## Amino acids, acylcarnitines and amines in plasma of lactating women in the Philippines with adequate vitamin A status (HILIC, positive ion mode)

Plasma from lactating women in Samar, Philippines, whose circulating retinol was adequate, was profiled for amino acids, acylcarnitines and other biogenic amines. The method was hydrophilic interaction chromatography with targeted tandem mass spectrometry in positive ion mode. Acylcarnitines carry fatty acids into mitochondria and reflect fat oxidation. The values are peak areas, which depend strongly on ionization efficiency.

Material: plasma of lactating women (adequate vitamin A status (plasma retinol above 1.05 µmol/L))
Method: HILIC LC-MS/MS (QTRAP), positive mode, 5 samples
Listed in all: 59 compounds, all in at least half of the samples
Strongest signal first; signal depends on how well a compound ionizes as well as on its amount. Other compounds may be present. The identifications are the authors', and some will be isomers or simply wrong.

| rank | metabolite |
| --- | --- |
| 1 | Betaine |
| 2 | Proline |
| 3 | Histidine |
| 4 | Leucine |
| 5 | Arginine |
| 6 | Hydroxyproline |
| 7 | Acetylcarnitine |
| 8 | Valine |
| 9 | Isoleucine |
| 10 | Carnitine |
| 11 | Glutamine |
| 12 | Lysine |
| 13 | Tryptophan |
| 14 | Choline |
| 15 | Phenylalanine |
| 16 | Creatine |
| 17 | Glycerophosphocholine |
| 18 | Dimethylarginine |
| 19 | CAR 4:0 |
| 20 | CAR 3:0 |
| 21 | Glutamic acid |
| 22 | Ornithine |
| 23 | Creatinine |
| 24 | Alanine |
| 25 | CAR 16:0 |
| 26 | Citrulline |
| 27 | Dimethylglycine |
| 28 | CAR 18:1 |
| 29 | Symmetric dimethylarginine |
| 30 | Serine |
| 31 | Methionine |
| 32 | Tyrosine |
| 33 | CAR 18:2;O |
| 34 | Acetylcholine |
| 35 | Asparagine |
| 36 | CAR 18:0 |
| 37 | Taurine |
| 38 | CAR 18:2 |
| 39 | Allantoin |
| 40 | NG-Monomethyl-arginine |
| 41 | Threonine |
| 42 | CAR 12:0 |
| 43 | CAR 16:1 |
| 44 | Nicotinamide |
| 45 | Xanthosine |
| 46 | Serotonin |
| 47 | CAR 6:0;O |
| 48 | CAR 5:0;O2 |
| 49 | Thyroxine |
| 50 | N-Carbamoyl-beta-alanine |
| 51 | CAR 6:0;Me |
| 52 | CAR 8:0 |
| 53 | CAR 14:0 |
| 54 | CAR 10:1 |
| 55 | Glycine |
| 56 | Kynurenic acid |
| 57 | CAR 8:1 |
| 58 | Anthranilic acid |
| 59 | Triiodothyronine |

Betaine, proline, histidine, leucine, arginine and hydroxyproline lead the list, with acetylcarnitine and free carnitine the most prominent of the carnitines. Glycine ranks very low even though it is one of the most concentrated amino acids in blood, which shows that this ranking reflects how well each compound ionizes rather than its concentration.